**Cricetulus griseus Putative ATP-dependent RNA helicase DDX6 (H671_4g12986) [G3I5T3]**

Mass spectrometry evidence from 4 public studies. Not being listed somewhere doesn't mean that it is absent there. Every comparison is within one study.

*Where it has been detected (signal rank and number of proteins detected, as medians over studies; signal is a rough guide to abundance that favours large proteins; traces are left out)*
V79 cells [#380 of 2200 (1 study)]
CHO cells [#480 of 1100 (1 study)]
CHO-K1 cells [#630 of 910 (1 study)]

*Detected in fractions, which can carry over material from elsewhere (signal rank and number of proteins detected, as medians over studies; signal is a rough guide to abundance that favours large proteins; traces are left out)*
CHO cells, subcellular fractions pooled [#650 of 4600 (1 study)]